## COQ10A coenzyme Q10 homolog A (S. cerevisiae), Equus caballus

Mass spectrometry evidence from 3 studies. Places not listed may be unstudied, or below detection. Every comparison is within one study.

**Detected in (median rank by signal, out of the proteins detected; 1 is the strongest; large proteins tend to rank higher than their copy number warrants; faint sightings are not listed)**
- right ventricle: no. 590 of 4600 (1 study)
- left ventricle: no. 750 of 3600 (2 studies, 520 to 970)
- right atrium: no. 950 of 3900 (2 studies, 710 to 1200)
- left atrium: no. 900 of 3100 (3 studies, 550 to 1000)